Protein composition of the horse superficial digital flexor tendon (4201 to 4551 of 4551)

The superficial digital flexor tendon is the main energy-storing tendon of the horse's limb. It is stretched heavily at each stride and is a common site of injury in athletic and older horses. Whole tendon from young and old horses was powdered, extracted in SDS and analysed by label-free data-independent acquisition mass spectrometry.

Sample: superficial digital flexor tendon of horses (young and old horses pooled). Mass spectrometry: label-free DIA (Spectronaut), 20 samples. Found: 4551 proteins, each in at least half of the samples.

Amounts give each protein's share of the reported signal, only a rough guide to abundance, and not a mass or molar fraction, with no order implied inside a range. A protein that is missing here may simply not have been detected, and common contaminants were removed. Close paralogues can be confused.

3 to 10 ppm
• A0A3Q2HXE2, Ig-like domain-containing protein
• ACSS2, Propionate--CoA ligase
• ADAM15, ADAM metallopeptidase domain 15
• ADARB1, Adenosine deaminase RNA specific B1
• AGAP3, ArfGAP with GTPase domain, ankyrin repeat and PH domain 3
• AIFM2, Ferroptosis suppressor protein 1
• ARMC8, Armadillo repeat-containing protein 8
• ATF7, Cyclic AMP-dependent transcription factor ATF-7
• BCHE, Cholinesterase
• BSDC1, BSD domain containing 1
• C18H2orf69, Chromosome 18 C2orf69 homolog
• CAD, CAD protein
• CCDC51, Coiled-coil domain containing 51
• CERT1, Ceramide transfer protein
• CGREF1, Cell growth regulator with EF-hand domain 1
• CLPB, Caseinolytic mitochondrial matrix peptidase chaperone subunit B
• COG2, Conserved oligomeric Golgi complex subunit 2
• CUX1, Homeobox protein cut-like
• DCAF1, DDB1 and CUL4 associated factor 1
• DDR2, receptor protein-tyrosine kinase
• DIP2C, Disco interacting C
• EBF3, EBF transcription factor 3
• ERBB2, Receptor protein-tyrosine kinase
• EXOG, Exo/endonuclease G
• F13B, Coagulation factor XIII B chain
• FAM210B, Family with sequence similarity 210 member B
• FBXO2, F-box protein 2
• FCHSD2, FCH and double SH3 domains 2
• FNTB, Protein farnesyltransferase subunit beta
• GALT, Galactose-1-phosphate uridylyltransferase
• GOLGA4, Golgin A4
• GOSR2, Golgi SNAP receptor complex member 2
• GPATCH11, G patch domain-containing protein 11
• GRK2, G protein-coupled receptor kinase
• GSPT2, G1 to S phase transition 2
• HAT1, Histone acetyltransferase type B catalytic subunit
• HEXD, beta-N-acetylhexosaminidase
• HYCC1, Hyccin PI4KA lipid kinase complex subunit 1
• INSR, Tyrosine-protein kinase receptor
• JPH2, Junctophilin
• KDM1A, Lysine-specific histone demethylase
• LOC100056651, phytanoyl-CoA dioxygenase
• LOC111771997, Small ribosomal subunit protein mS39
• LSM8, U6 snRNA-associated Sm-like protein LSm8
• MAN2C1, alpha-mannosidase
• ME3, Malic enzyme
• MGAT2, Alpha-1,6-mannosyl-glycoprotein 2-beta-N-acetylglucosaminyltransferase
• MICU1, Calcium uptake protein 1, mitochondrial
• NDE1, NudE neurodevelopment protein 1
• NF2, NF2, moesin-ezrin-radixin like (MERLIN) tumor suppressor
• NHSL2, NHS like 2
• NOTCH3, Notch receptor 3
• NR2C2, Nuclear receptor subfamily 2 group C member 2
• PCIF1, Phosphorylated CTD interacting factor 1
• PDE4D, Phosphodiesterase
• PDXP, Pyridoxal phosphatase
• PITPNM1, Phosphatidylinositol transfer protein membrane associated 1
• PKP4, Plakophilin 4
• PLCXD3, Phosphatidylinositol specific phospholipase C X domain containing 3
• RABGAP1L, RAB GTPase activating protein 1 like
• RASA2, RAS p21 protein activator 2
• RASSF2, Ras association domain family member 2
• RBBP5, RB binding protein 5, histone lysine methyltransferase complex subunit
• RBM27, RNA binding motif protein 27
• RPP30, Ribonuclease P/MRP subunit p30
• SIRT3, Sirtuin 3
• SPON1, Spondin-1
• STK10, non-specific serine/threonine protein kinase
• STON1, Stonin-1
• STX18, Syntaxin-18
• SUDS3, SDS3 homolog, SIN3A corepressor complex component
• SYMPK, Symplekin scaffold protein
• TAB1, TGF-beta activated kinase 1 (MAP3K7) binding protein 1
• TAMM41, Phosphatidate cytidylyltransferase, mitochondrial
• TCF12, Transcription factor 12
• THAP11, THAP domain-containing protein 11
• TIGAR, TP53 induced glycolysis regulatory phosphatase
• TNFAIP8L2, Tumor necrosis factor alpha-induced protein 8-like protein 2
• TOR1B, Torsin family 1 member B
• TRIO, non-specific serine/threonine protein kinase
• UBA7, Ubiquitin like modifier activating enzyme 7
• UBE2O, Ubiquitin conjugating enzyme E2 O
• URI1, URI1 prefoldin like chaperone
• USP11, Ubiquitin carboxyl-terminal hydrolase
• VSIG4, V-set and immunoglobulin domain containing 4
• WFS1, Wolframin ER transmembrane glycoprotein
• WNK2, non-specific serine/threonine protein kinase
• ZFP36L2, mRNA decay activator protein ZFP36

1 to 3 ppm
• A0A3Q2H2F5, protein-tyrosine-phosphatase
• A0A3Q2HN80, BolA family member 2
• A0A3Q2HZS5, AIG1-type G domain-containing protein
• ABCB7, Iron-sulfur clusters transporter ABCB7, mitochondrial
• ACP6, acid phosphatase
• ADAM9, ADAM metallopeptidase domain 9
• ADGRF5, Adhesion G protein-coupled receptor F5
• ADNP, Activity dependent neuroprotector homeobox
• AFAP1, Actin filament associated protein 1
• AKAP1, A-kinase anchoring protein 1
• AKT3, non-specific serine/threonine protein kinase
• AKTIP, AKT-interacting protein
• ALG12, Mannosyltransferase
• AP1G2, AP-1 complex subunit gamma
• APBB2, Amyloid beta protein binding family B member 2
• APLF, Aprataxin and PNKP like factor
• APTX, Aprataxin
• ARF1, ADP-ribosylation factor 1
• ARHGAP5, Rho GTPase activating protein 5
• ARHGEF11, Rho guanine nucleotide exchange factor 11
• ARHGEF25, Rho guanine nucleotide exchange factor 25
• ARID1A, AT-rich interaction domain 1A
• ATL2, Atlastin GTPase 2
• ATPAF2, ATP synthase mitochondrial F1 complex assembly factor 2
• B3GAT3, Galactosylgalactosylxylosylprotein 3-beta-glucuronosyltransferase
• BCS1L, Mitochondrial chaperone BCS1
• BRAP, BRCA1 associated protein
• BYSL, Bystin like
• C11H17orf75, Chromosome 11 C17orf75 homolog
• C15H2orf49, Ashwin
• C20H6orf47, Chromosome 20 C6orf47 homolog
• CABIN1, Calcineurin binding protein 1
• CASC3, Protein CASC3
• CASP9, Caspase 9
• CCDC43, Coiled-coil domain-containing protein 43
• CCR1, C-C motif chemokine receptor 1
• CDC73, Cell division cycle 73
• CELA1, Chymotrypsin-like elastase family member 1
• CNOT2, CCR4-NOT transcription complex subunit 2
• COG3, Conserved oligomeric Golgi complex subunit 3
• COIL, Coilin
• COL8A1, Collagen type VIII alpha 1 chain
• COX20, Cytochrome c oxidase assembly protein COX20, mitochondrial
• CRTC2, CREB regulated transcription coactivator 2
• CRTC3, CREB regulated transcription coactivator 3
• CSNK1G3, Casein kinase I isoform gamma-3
• CTU2, Cytoplasmic tRNA 2-thiolation protein 2
• DARS2, Aspartyl-tRNA synthetase 2, mitochondrial
• DCP1A, 5'-(N(7)-methylguanosine 5'-triphospho)-[mRNA] hydrolase
• DDX19B, RNA helicase
• DDX59, RNA helicase
• DERL1, Derlin
• DHX29, ATP-dependent RNA helicase DHX29
• DNAJA4, DnaJ heat shock protein family (Hsp40) member A4
• DNAJB6, DnaJ heat shock protein family (Hsp40) member B6
• DOCK6, Dedicator of cytokinesis 6
• DOCK7, Dedicator of cytokinesis 7
• DPH2, 2-(3-amino-3-carboxypropyl)histidine synthase subunit 2
• DPH6, Diphthine--ammonia ligase
• DUSP12, protein-tyrosine-phosphatase
• ECATH-2, Myeloid cathelicidin 2
• EEF2K, Eukaryotic elongation factor 2 kinase
• EFNA5, EPH-related receptor tyrosine kinase ligand 7
• EGLN1, hypoxia-inducible factor-proline dioxygenase
• ELF2, E74 like ETS transcription factor 2
• ELMO2, Engulfment and cell motility 2
• EMCN, Endomucin
• EPHA2, receptor protein-tyrosine kinase
• ERGIC2, Endoplasmic reticulum-Golgi intermediate compartment protein
• EXOSC7, Ribosomal RNA-processing protein 42
• F8A1, Factor VIII intron 22 protein
• FMNL1, Formin like 1
• GABPB2, GA binding protein transcription factor subunit beta 2
• GBF1, Golgi brefeldin A resistant guanine nucleotide exchange factor 1
• GGA2, Golgi associated, gamma adaptin ear containing, ARF binding protein 2
• GGT7, Glutathione hydrolase
• GLCE, heparosan-N-sulfate-glucuronate 5-epimerase
• GPN3, GPN-loop GTPase 3
• GPR107, G protein-coupled receptor 107
• GPR108, G protein-coupled receptor 108
• GSDME, Gasdermin-E
• GTF2E1, Ral transcription factor IIE subunit 1
• GUCY1A2, guanylate cyclase
• HDAC3, Histone deacetylase 3
• HEATR3, HEAT repeat containing 3
• HFE, Homeostatic iron regulator
• HIF1AN, Hypoxia inducible factor 1 subunit alpha inhibitor
• HMGN3, High mobility group nucleosome-binding domain-containing protein 3
• HOMER3, Homer scaffold protein 3
• ICAM2, Intercellular adhesion molecule 2
• IFNGR1, Interferon gamma receptor 1
• IGSF8, Immunoglobulin superfamily member 8
• INPP4A, phosphatidylinositol-3,4-bisphosphate 4-phosphatase
• INPP5B, phosphoinositide 5-phosphatase
• INTS11, Integrator complex subunit 11
• IPO9, Importin 9
• ITGAL, Integrin subunit alpha L
• ITPKB, Kinase
• ITPR1, Inositol 1,4,5-trisphosphate receptor
• ITPR3, Inositol 1,4,5-trisphosphate receptor
• JAG1, Delta-like protein
• JCAD, Junctional cadherin 5 associated
• KANK1, KN motif and ankyrin repeat domains 1
• KDM3B, Lysine-specific demethylase
• KIAA1191, Putative monooxygenase p33MONOX
• KIF13A, Kinesin family member 13A
• KRR1, KRR1 small subunit processome component
• LBH, Protein LBH
• LOC100049859, Mitotic spindle organizing protein 2B
• LOC100050480, Proline dehydrogenase
• LOC100052689, Peptidase S1 domain-containing protein
• LOC100065744, Tudor domain-containing protein
• LOC100070528, NADP-dependent oxidoreductase domain-containing protein
• LOC100071074, Peptidoglycan-recognition protein
• LOC100071666, RanBP2-type domain-containing protein
• LOC100147109, C-type lectin domain-containing protein
• LOC100629895, Secretoglobin family 2A member 2
• LPCAT3, Lysophospholipid acyltransferase 5
• LRCH3, Leucine rich repeats and calponin homology domain containing 3
• LRRC32, Leucine rich repeat containing 32
• LRRC8A, Leucine rich repeat containing 8 VRAC subunit A
• LRSAM1, Leucine rich repeat and sterile alpha motif containing 1
• MAN2A1, Alpha-mannosidase
• MAN2A2, Alpha-mannosidase
• MCC, MCC regulator of WNT signaling pathway
• ME1, Malic enzyme
• METTL3, mRNA m(6)A methyltransferase
• MLST8, Target of rapamycin complex subunit LST8
• MMGT1, Membrane magnesium transporter
• MNAT1, CDK-activating kinase assembly factor MAT1
• MRPL37, Large ribosomal subunit protein mL37
• MRPL41, Mitochondrial ribosomal protein L41
• MRPS10, Small ribosomal subunit protein uS10m
• MRPS2, Mitochondrial ribosomal protein S2
• MRPS27, Mitochondrial ribosomal protein S27
• MRPS35, Mitochondrial ribosomal protein S35
• MSH2, DNA mismatch repair protein
• MTM1, Myotubularin
• MTMR14, Myotubularin related protein 14
• MTOR, Serine/threonine-protein kinase mTOR
• MTRES1, Mitochondrial transcription rescue factor 1
• NCAM1, Neural cell adhesion molecule 1
• NDUFAF4, NADH dehydrogenase [ubiquinone] 1 alpha subcomplex assembly factor 4
• NEDD1, NEDD1 gamma-tubulin ring complex targeting factor
• NGDN, Neuroguidin
• NIP7, 60S ribosome subunit biogenesis protein NIP7 homolog
• NOVA2, NOVA alternative splicing regulator 2
• NUBP2, Cytosolic Fe-S cluster assembly factor NUBP2
• NUFIP2, Nuclear FMR1 interacting protein 2
• NUP160, Nucleoporin 160
• NUP42, Nucleoporin NUP42
• ODR4, Protein odr-4 homolog
• OSBPL2, Oxysterol-binding protein
• P3H3, Prolyl 3-hydroxylase 3
• PAM16, Presequence translocase associated motor 16
• PANK4, 4'-phosphopantetheine phosphatase
• PAPOLB, Poly(A) polymerase
• PCDHB14, Protocadherin beta 14
• PDK4, Protein-serine/threonine kinase
• PDZD8, PDZ domain containing 8
• PFKFB3, 6-phosphofructo-2-kinase/fructose-2,6-biphosphatase 3
• PHACTR2, Phosphatase and actin regulator
• PHF2, PHD finger protein 2
• PHF6, PHD finger protein 6
• PHLDA3, Pleckstrin homology like domain family A member 3
• PHLDB2, Pleckstrin homology like domain family B member 2
• PLA1A, Phospholipase A1 member A
• PLD1, Phospholipase
• PLD2, Phospholipase
• POP1, POP1 homolog, ribonuclease P/MRP subunit
• PREX1, Phosphatidylinositol-3,4,5-trisphosphate dependent Rac exchange factor 1
• PRKAB1, 5'-AMP-activated protein kinase subunit beta-1
• PRKAG2, Protein kinase AMP-activated non-catalytic subunit gamma 2
• PRKD2, Serine/threonine-protein kinase
• PSTK, Phosphoseryl-tRNA kinase
• PTPRE, Receptor-type tyrosine-protein phosphatase
• PTPRU, protein-tyrosine-phosphatase
• PUM3, Pumilio RNA binding family member 3
• PYROXD2, Pyridine nucleotide-disulfide oxidoreductase domain-containing protein 2
• RAB11FIP1, RAB11 family interacting protein 1
• RBM15, RNA binding motif protein 15
• RBM42, RNA-binding protein 42
• RCOR1, REST corepressor 1
• RDH10, NADP-retinol dehydrogenase
• RELCH, RAB11 binding and LisH domain, coiled-coil and HEAT repeat containing
• RHAG, Ammonium transporter Rh type A
• RNASEL, Ribonuclease L
• RNF40, E3 ubiquitin protein ligase
• RNGTT, mRNA-capping enzyme
• ROR2, Receptor tyrosine kinase like orphan receptor 2
• RPE, ribulose-phosphate 3-epimerase
• RPRD2, Regulation of nuclear pre-mRNA domain containing 2
• RRM1, Ribonucleoside-diphosphate reductase
• RRP1, Ribosomal RNA processing 1
• SAAL1, Serum amyloid A like 1
• SBF2, SET binding factor 2
• SCYL1, N-terminal kinase-like protein
• SEC24B, SEC24 homolog B, COPII coat complex component
• SGK3, Serum/glucocorticoid regulated kinase family member 3
• SIL1, Nucleotide exchange factor SIL1
• SLC27A1, long-chain-fatty-acid--CoA ligase
• SLC30A7, Zinc transporter
• SMPD4, Sphingomyelin phosphodiesterase 4
• SMUG1, Single-strand-selective monofunctional uracil-DNA glycosylase 1
• SPAG1, Sperm associated antigen 1
• SPNS1, Protein spinster homolog 1
• SRC, Tyrosine-protein kinase
• STEEP1, STING ER exit protein
• STN1, CST complex subunit STN1
• STX10, Syntaxin 10
• STX11, Syntaxin 11
• STX16, Syntaxin 16
• STX2, Syntaxin 2
• STXBP2, Syntaxin-binding protein 2
• SUFU, Suppressor of fused homolog
• TAF10, Transcription initiation factor TFIID subunit 10
• TAF6, Transcription initiation factor TFIID subunit 6
• TBC1D22A, TBC1 domain family member 22A
• TBL1X, F-box-like/WD repeat-containing protein TBL1X
• TCOF1, Treacle ribosome biosis factor 1
• TEK, receptor protein-tyrosine kinase
• TFCP2, Transcription factor CP2
• TFEB, Transcription factor EB
• TFIP11, Tuftelin-interacting protein 11
• THOC2, THO complex subunit 2
• THOC5, THO complex subunit 5
• THSD7A, Thrombospondin type 1 domain containing 7A
• TIMM23, Mitochondrial import inner membrane translocase subunit TIM23
• TMEM50A, Transmembrane protein 50A
• TPST1, Protein-tyrosine sulfotransferase
• TRAPPC12, Trafficking protein particle complex subunit 12
• TRIM26, Tripartite motif-containing protein 26
• TSPEAR, Thrombospondin type laminin G domain and EAR repeats
• TTC9C, Tetratricopeptide repeat protein 9C
• TXNRD3, thioredoxin-disulfide reductase
• UBAP1, Ubiquitin associated protein 1
• UBE3C, HECT-type E3 ubiquitin transferase
• UBR1, E3 ubiquitin-protein ligase
• UBR7, Ubiquitin protein ligase E3 component n-recognin 7
• UFSP2, Ufm1-specific protease 2
• USE1, Vesicle transport protein USE1
• VAV1, Vav guanine nucleotide exchange factor 1
• VPS37A, VPS37A subunit of ESCRT-I
• VPS45, Vacuolar protein sorting 45 homolog
• WDR11, WD repeat domain 11
• WDR47, WD repeat domain 47
• XAB2, XPA binding protein 2
• ZNF512B, Zinc finger protein 512B
• ZNF638, Zinc finger protein 638
• ZNF740, Zinc finger protein 740
• ZNG1A, CobW C-terminal domain-containing protein
• ZW10, Zw10 kinetochore protein

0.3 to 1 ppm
• BLOC1S5, Biogenesis of lysosome-related organelles complex 1 subunit 5
• CROCC, Ciliary rootlet coiled-coil, rootletin
• DVL1, Dishevelled segment polarity protein 1
• GPN1, GPN-loop GTPase
• INTS14, Integrator complex subunit 14
• LPCAT4, Lysophosphatidylcholine acyltransferase 4
• OGFRL1, Opioid growth factor receptor like 1
• S100B, Protein S100
• SIK3, non-specific serine/threonine protein kinase
• TAF9, TATA-box binding protein associated factor 9
• ZER1, Zyg-11 related cell cycle regulator